**A0A8D0Q6H0 (Programmed cell death 6-interacting protein), Sus scrofa**

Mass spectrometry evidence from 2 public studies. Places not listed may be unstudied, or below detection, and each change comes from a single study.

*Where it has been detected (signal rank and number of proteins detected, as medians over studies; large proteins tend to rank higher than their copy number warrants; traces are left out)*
• vocal fold [#470 of 1600 (1 study)]
• heart [#530 of 1400 (1 study)]
• small intestine submucosa [#760 of 1300 (1 study)]